## ppsA – Phosphoenolpyruvate synthase, Pseudomonas aeruginosa

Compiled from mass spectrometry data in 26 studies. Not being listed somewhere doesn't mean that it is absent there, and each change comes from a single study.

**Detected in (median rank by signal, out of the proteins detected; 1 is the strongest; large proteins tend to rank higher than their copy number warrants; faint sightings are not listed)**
* cultured cells (Pseudomonas aeruginosa with Pseudomonas phage WCHPA-P1): #63 of 3400 (1 study)
* cultured cells: #91 of 2600 (21 studies, middle half 54 to 170)
* cultured cells (Pseudomonas aeruginosa with Pseudomonas phage phiKZ): #100 of 3000 (2 studies, 94 to 110)
* intracellular in epithelial cells (Pseudomonas aeruginosa with Homo sapiens): #250 of 4200 (1 study)
* cultured cells (Pseudomonas aeruginosa with Achromobacter xylosoxidans): #130 of 840 (1 study)
* pellicle biofilm: #290 of 1800 (1 study)

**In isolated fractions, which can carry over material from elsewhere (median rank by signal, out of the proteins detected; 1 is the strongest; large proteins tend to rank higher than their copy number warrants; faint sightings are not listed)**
* cultured cells, cell surface: #17 of 930 (1 study)
* cultured cells, culture medium: #38 of 470 (2 studies, 26 to 51)
* cultured cells, soluble fraction: #210 of 2200 (1 study)
* cultured cells, polyphosphate granule-enriched pellet: #130 of 720 (1 study)
* cultured cells, culture medium (Pseudomonas aeruginosa with Achromobacter xylosoxidans): #92 of 300 (1 study)

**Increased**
* nutrient-replete growth vs 48 h nitrogen starvation — Pseudomonas aeruginosa UCBPP-PA14 cells in MOPS minimal medium — 2.1× (n=4)